SEH1 (Nucleoporin SEH1), Saccharomyces cerevisiae

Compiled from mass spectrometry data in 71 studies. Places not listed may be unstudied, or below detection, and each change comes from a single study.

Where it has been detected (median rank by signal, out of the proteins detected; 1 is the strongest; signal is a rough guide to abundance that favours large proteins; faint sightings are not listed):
- cultured cells [#1300 of 3300 (63 studies, middle half 1100 to 1500)]
- meiotic cells [#1400 of 2600 (1 study)]

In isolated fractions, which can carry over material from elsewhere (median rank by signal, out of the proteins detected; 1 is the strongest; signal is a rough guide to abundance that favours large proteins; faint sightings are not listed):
- cultured cells, vacuolar membrane [#460 of 2600 (1 study)]
- cultured cells, 6,000 g pellet [#590 of 4000 (1 study)]
- cultured cells, ribosomes [#490 of 1900 (1 study)]
- cultured cells, chromatin [#740 of 4000 (1 study)]
- cultured cells, vacuoles [#530 of 2000 (1 study)]
- cultured cells, 3,000 g pellet [#980 of 3900 (1 study)]
- cultured cells, 12,000 g pellet [#950 of 3600 (1 study)]
- cultured cells, mitochondria [#950 of 3500 (2 studies, 720 to 1200)]
- cultured cells, 1,000 g pellet [#1100 of 3900 (1 study)]

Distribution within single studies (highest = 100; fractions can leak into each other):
- fractions of cultured cells: 6,000 g pellet 100, 3,000 g pellet 58, 1,000 g pellet 47, 12,000 g pellet 39, down to cytosol 19

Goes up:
- Saccharomyces cerevisiae chemostat cultures at dilution rate 0.2 per hour | nitrogen limitation (C/N 30) vs carbon limitation | 1.8× (n=2)
- Saccharomyces cerevisiae chemostat cultures at dilution rate 0.2 per hour | nitrogen limitation (C/N 50) vs carbon limitation | 2.3× (n=2)
- Saccharomyces cerevisiae chemostat cultures at dilution rate 0.2 per hour | nitrogen limitation (C/N 115) vs carbon limitation | 2.9× (n=2)

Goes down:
- soluble fraction of Saccharomyces cerevisiae cultures | 46 °C for 10 min vs 25 °C | 2.7× (n=3)
- soluble fraction of Saccharomyces cerevisiae cultures | 46 °C for 30 min vs 25 °C | 2.6× (n=3)
- clarified lysate of Saccharomyces cerevisiae BY4742 cells from log-phase culture | desiccated and rehydrated soluble fraction vs total lysate | 2.2× (n=3)

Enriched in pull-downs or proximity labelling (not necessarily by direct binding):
- FTP affinity purifications from Saccharomyces cerevisiae cells | wild-type uS5-FTP pull-down vs FTP alone | quantified only in uS5 wild type (n=4)
- GFP-Trap pull-downs from baker's yeast cells | Pwp2-GFP pull-down vs GFP alone, both with empty vector | 2.3× (n=4)
- GFP-Trap pull-downs from baker's yeast cells | Pwp2-GFP pull-down vs GFP alone, both with b2-DHFR clogger induced | 3.3× (n=4)
- GFP-Trap pull-downs from baker's yeast cells | Utp18-GFP pull-down vs GFP alone, both with empty vector | 2.2× (n=4)
- GFP-Trap pull-downs from baker's yeast cells | Utp18-GFP pull-down vs GFP alone, both with b2-DHFR clogger induced | 2.4× (n=4)

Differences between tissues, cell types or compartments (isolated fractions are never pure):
- high-speed sedimentation fractions of cross-linked lysate of Saccharomyces cerevisiae cells expressing Myc-tagged Tpk3 | pellet vs supernatant fraction, unstressed | 2.2× higher (n=3)

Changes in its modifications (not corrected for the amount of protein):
- S257 phosphorylation (P53011): Saccharomyces cerevisiae BY4741 cells | starvation vs exponential growth | 2.8× higher (n=2)